== Salmo salar rps7 – Small ribosomal subunit protein eS7 ==

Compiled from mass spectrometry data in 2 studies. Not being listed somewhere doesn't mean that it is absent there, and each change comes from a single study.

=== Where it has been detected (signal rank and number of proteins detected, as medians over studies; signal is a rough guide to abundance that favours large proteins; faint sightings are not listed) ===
• skin mucus	no. 120 of 860 (1 study)
• pituitary gland	no. 470 of 9400 (1 study)
• medulla oblongata	no. 2000 of 9100 (1 study)
• telencephalon	no. 3100 of 9700 (1 study)
• optic tectum	no. 4400 of 9400 (1 study)
• cerebellum	no. 4800 of 9300 (1 study)